**Ppcs Phosphopantothenoylcysteine synthetase, isoform C in Drosophila melanogaster [E2QD26]**

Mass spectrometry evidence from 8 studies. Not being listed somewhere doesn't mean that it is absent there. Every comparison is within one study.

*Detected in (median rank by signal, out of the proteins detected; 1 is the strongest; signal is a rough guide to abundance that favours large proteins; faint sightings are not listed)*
head [no. 1400 of 5300 (3 studies, 830 to 2000)]
prepupa [no. 2400 of 6900 (1 study)]
testis [no. 2900 of 5700 (1 study)]
S2R+ cells [no. 2600 of 4200 (1 study)]
larva [no. 2800 of 5100 (2 studies, 2800 to 2900)]

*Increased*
P. entomophila infection (6 h) vs uninfected, in dissected guts of adult male Drosophila melanogaster: 1.7× (n=5)
P. entomophila infection (16 h) vs uninfected, in dissected guts of adult male Drosophila melanogaster: 1.6× (n=5)
P. entomophila infection (16 h) vs uninfected, in dissected guts of adult female Drosophila melanogaster: 1.7× (n=5)